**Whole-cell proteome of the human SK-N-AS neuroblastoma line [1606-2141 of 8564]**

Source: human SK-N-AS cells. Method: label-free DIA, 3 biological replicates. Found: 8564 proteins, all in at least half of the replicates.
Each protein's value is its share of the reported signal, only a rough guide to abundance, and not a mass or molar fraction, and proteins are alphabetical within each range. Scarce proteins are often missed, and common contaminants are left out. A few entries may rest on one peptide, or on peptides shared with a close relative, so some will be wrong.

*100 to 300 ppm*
BAG2; DHRS7; DHX38; EXOC4; INTS3; MAK16; MSH6; NCDN; NCSTN; NUBP2; OXA1L; PLAA; PPP1R8; RRM2; SRPRB; TRIP13; TUBG1.

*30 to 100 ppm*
AACS; AAMP; ABCD3; ABHD14B; ACAA2; ACAT2; ACOT7; ADD1; ADI1; ADISSP; ADNP; ADRM1; ADSL; AGFG1; AIDA; AIP; AKAP1; AKR1A1; ALDH9A1; ALG3; ANLN; ANTXR2; AP1G1; AP1M1.
APAF1; APP; AQR; ARAP2; ARF5; ARFGAP1; ARGLU1; ARHGAP17; ARHGEF1; ARHGEF2; ARL2; ASAP1; ASL; ASPSCR1; ATAD1; ATG3; ATL3; ATOX1; ATP5IF1; ATP5PF; ATP6V0D1; ATP6V1F; ATP6V1H; ATRN.
BAX; BBS1; BICD2; BUD31; C11orf98; C12orf57; C1orf122; C8orf33; CAB39; CANT1; CBFB; CBX5; CC2D1A; CCDC137; CCDC6; CCDC71L; CCNK; CCT6B; CCZ1B/CCZ1; CD151; CD44; CDK2; CEBPZ; CELF1.
CERS2; CFDP1; CHERP; CIAO1; CLPP; CLPTM1L; CLTB; CLUH; CNTNAP1; COG8; COPE; COPS2; COPS3; COPS6; COX6C; COX7A2; COX7C; CPSF2; CPSF3; CRABP1; CRK; CRTAP; CSTF1; CSTF3.
CTNNBL1; CTSA; CUL1; CWF19L1; DCAF7; DCPS; DDX24; DDX49; DDX52; DDX54; DDX56; DERA; DHCR7; DIDO1; DIS3; DKC1; DNAJA3; DNMBP; DNPH1; DPY19L1; DR1; DRAP1; DTD1; DYM.
DYNC1LI1; ECPAS; EDC4; EDEM3; EHD4; EIF1AD; EIF1AY; EIF2AK2; EIF2B4; EIF2D; EIF4G3; ELAVL2; EML4; ENOPH1; EPHA7; EPS15L1; ERLIN1; ESF1; ESYT2; EXOC3; EXOSC6; FADS2; FAM162A; FAM50A.
FANCD2; FAT1; FBXL18; FDXR; FGD3; FHL3; FIP1L1; FLII; FNDC3A; FNTA; FOXK1; FSD1; FTH1; FYCO1; G6PC3; GALNT7; GAPVD1; GBA1; GBE1; GCC2; GEMIN5; GET4; GLA; GLG1.
GMFB; GNA13; GNG12; GNG8; GNL1; GNL3; GNPDA1; GOLT1B; GORASP2; GOSR2; GPHN; GPX1; GTF3C5; H1-0; HAT1; HCCS; HDHD2; HEXB; HGH1; HGS; HINT2; HIVEP2; HMBS; HPGDS.
HRAS; HSD17B12; HUWE1; IDH2; IER3IP1; INTS9; IPO8; IRF2; IRF2BPL; IST1; ITGA3; IVNS1ABP; JMJD6; KLC2; KPNA3; KPNA4; KRAS; KRR1; KTI12; KYAT3; L1CAM; LAMB1; LAMTOR5; LBR.
LDAF1; LEMD2; LIN7A; LIN7C; LRBA; LRRC40; LRRFIP1; LSM12; LSM14B; LUC7L3; MACF1; MAGED2; MAN2B1; MAP1A; MAP7D1; MAPK1IP1L; MAT2B; MAVS; MBOAT7; MCRIP1; MDN1; ME1; METTL1; METTL13.
METTL3; MIPEP; MOB1B; MPRIP; MPST; MRC2; MRI1; MRPL13; MRPL19; MRPL37; MRPL43; MRPL45; MRPL46; MRPL47; MRPL50; MTCH1; MTCL2; MTDH; MTHFD2; MTRES1; MTREX; MTX2; MVK; MYBBP1A.
MYCBP; MYH14; NAA25; NAGK; NANS; NAT10; NCAPD2; NCKAP1; NCLN; NCOA5; NDUFA10; NDUFA8; NDUFAF2; NDUFAF3; NDUFB10; NDUFB2; NDUFB8; NDUFS2; NDUFS8; NECAP1; NELFE; NFU1; NHERF1; NHP2.
NIFK; NIN; NIP7; NLN; NME2P1; NNMT; NNT; NOC3L; NOP16; NPC2; NRBP1; NT5C; NUCKS1; NUDCD1; NUDCD3; NUMA1; NUP188; NUP43; NUP58; NUP98; OAT; OGFOD1; OPA1; OSGEP.
OSTC; OTUB1; PABPN1; PAFAH1B1; PALS2; PBDC1; PCM1; PCMT1; PCYT1A; PDCD4; PDCD6IP; PDHA1; PDLIM7; PELP1; PFN3; PGM2; PGP; PHOX2B; PLBD2; PLCG1; PLK1; PLOD1; PNPO; POFUT1.
POLD1; POLDIP2; POLR1A; POLR2B; POLR2E; POMP; PPAT; PPIE; PPIL3; PPME1; PPP1R10; PPP2R5C; PPP4C; PPP6R3; PPT1; PQBP1; PRAF2; PRCC; PREB; PREP; PRKACB; PRPF40A; PRPF6; PRPS1.
PRRC1; PRRC2B; PRXL2A; PSAP; PSMD10; PSMD14; PSMD5; PSME3IP1; PTCD3; PTK2; PTPN23; PUM1; PURB; PWP1; PWP2; PXN; PYCR2; QKI; RAB35; RAB3GAP1; RAB3GAP2; RABEPK; RAC1; RAE1.
RALA; RANBP3; RAP1GDS1; RBBP5; RBBP9; RBM10; RBM17; RBM26; RBM42; RDH11; RER1; RFC1; RGPD3; RIN1; RNASEH2A; RNF40; RNMT; RO60; ROCK2; RPF2; RPL22L1; RPL7L1; RPS6KA3; RPTOR.
RRBP1; RRP1; RRP1B; RSU1; SAFB2; SAR1A; SART1; SART3; SBDS; SCAF4; SCARB2; SCLY; SCRIB; SEC16A; SEC24B; SELENBP1; SELENOF; SEPHS1; SERPINB6; SHC1; SIN3A; SLC16A1; SLC19A1; SLC25A13.
SLC35B2; SLK; SMARCA1; SMARCC2; SMARCE1; SMC3; SMCHD1; SMNDC1; SNX12; SNX2; SNX6; SPAG9; SPCS1; SRP19; SRRM1; SRSF5; STAM; STAT3; STK10; STT3B; SUOX; SUPT4H1; SUPT6H; SV2A.
SYNE3; TANC1; TBCE; THOP1; THUMPD1; TIMM8A; TIPIN; TMED1; TMED5; TMEM167A; TMEM205; TMOD2; TMOD3; TNIK; TOX4; TRAPPC5; TRIP10; TRIP11; TRIP12; TRIP4; TRMT6; TSPAN15; TSR1; TUFT1.
TWF1; TXLNA; UAP1; UBA3; UBE2A; UBE2D1/UBE2D4; UBE2H; UBE2T; UBE2Z; UBE4B; UBFD1; UBLCP1; UBQLN4; UBR4; UBR5; UBXN7; UFC1; UHRF1; USP9X; VASP; VMA21; VMP1; VPS25; VTA1.
WASF2; WASHC5; WDR33; WIPF1; XPNPEP1; XPO7; XRCC1; YLPM1; YME1L1; YTHDF2; YTHDF3; YY1; ZFR; ZFYVE19; ZNF706.